Replication factor C subunit 2 (rfc2) in Danio rerio [A0A8M1N4C3]

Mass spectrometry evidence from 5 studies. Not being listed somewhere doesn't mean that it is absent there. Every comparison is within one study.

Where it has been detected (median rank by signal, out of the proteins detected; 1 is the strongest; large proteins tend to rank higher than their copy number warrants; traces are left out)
• PAC2 cells; rank 1300 of 6400 (1 study)
• embryo; rank 2100 of 7700 (1 study)
• sperm; rank 1800 of 4700 (1 study)
• larval trunk; rank 3700 of 6800 (1 study)
• larva; rank 4100 of 6000 (1 study)

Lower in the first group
• day 28 (late stationary phase) vs day 4 (early exponential phase) — zebrafish PAC2 embryonic cell line cultured cells — 3.6-fold (n=3)
• day 18 (early stationary phase) vs day 7 (mid-exponential phase) — zebrafish PAC2 embryonic cell line cultured cells — 3-fold (n=3)